PA14_03190, DUF2875 domain-containing protein, Pseudomonas aeruginosa

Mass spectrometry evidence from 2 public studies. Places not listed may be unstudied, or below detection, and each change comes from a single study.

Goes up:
- nutrient-replete growth vs 48 h nitrogen starvation — Pseudomonas aeruginosa UCBPP-PA14 cells in MOPS minimal medium — 6× (n=4)
- 6 h vs 1 h of growth — Pseudomonas aeruginosa PA14 liquid cultures — 1.6× (n=4)

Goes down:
- 24 h carbon starvation (after nitrogen starvation) vs 48 h nitrogen starvation — Pseudomonas aeruginosa UCBPP-PA14 cells in MOPS minimal medium — 2.2× (n=4)